**Malate dehydrogenase (mdh1aa) in Danio rerio**

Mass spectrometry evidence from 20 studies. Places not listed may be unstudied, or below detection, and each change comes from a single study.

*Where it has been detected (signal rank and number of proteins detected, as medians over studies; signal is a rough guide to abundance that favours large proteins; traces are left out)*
- PAC2 cells [rank 33 of 6400 (1 study)]
- atrium [rank 48 of 5300 (1 study)]
- ventricle [rank 52 of 5000 (1 study)]
- heart atrium [rank 26 of 830 (1 study)]
- heart [rank 40 of 1200 (1 study)]
- liver [rank 42 of 700 (1 study)]
- tectum and habenula [rank 43 of 720 (1 study)]
- heart ventricle [rank 39 of 440 (1 study)]
- eye [rank 88 of 1700 (2 studies, 58 to 120)]
- sperm [rank 160 of 4700 (1 study)]
- testis [rank 77 of 1100 (1 study)]
- telencephalon [rank 71 of 700 (1 study)]
- embryo [rank 180 of 2700 (4 studies, 91 to 210)]
- medulla oblongata [rank 85 of 580 (1 study)]
- endothelial cells [rank 210 of 2000 (1 study)]
- gut [rank 120 of 480 (1 study)]
- gastrointestinal tract [rank 320 of 1700 (1 study)]
- larval trunk [rank 640 of 5700 (1 study)]

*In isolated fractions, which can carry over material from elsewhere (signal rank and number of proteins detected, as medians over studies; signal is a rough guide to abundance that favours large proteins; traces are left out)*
- brain, myelin [rank 62 of 480 (1 study)]
- retina photoreceptors, outer segments [rank 110 of 1000 (1 study)]
- lens, cortex [rank 210 of 1600 (1 study)]
- heart ventricle, decellularized extracellular matrix [rank 100 of 360 (1 study)]
- heart ventricle, half-decellularized extracellular matrix [rank 110 of 370 (1 study)]
- lens, nucleus [rank 260 of 1500 (1 study)]

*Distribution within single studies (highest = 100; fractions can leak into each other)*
- fractions of heart ventricle: whole 100, half-decellularized extracellular matrix 31, decellularized extracellular matrix 28